Title: Danio rerio Cadherin 17, LI cadherin (liver-intestine) (cdh17) [F1RD80]

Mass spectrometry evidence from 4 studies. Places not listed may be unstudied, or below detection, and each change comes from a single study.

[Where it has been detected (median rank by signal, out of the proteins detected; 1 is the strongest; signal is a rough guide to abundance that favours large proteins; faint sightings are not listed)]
larva; #430 of 6000 (1 study)
liver; #200 of 700 (1 study)
larval trunk; #580 of 5700 (1 study)

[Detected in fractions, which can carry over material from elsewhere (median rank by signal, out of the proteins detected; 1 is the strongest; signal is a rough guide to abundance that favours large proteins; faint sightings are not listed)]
skeletal muscle, mitochondria; #170 of 1100 (1 study)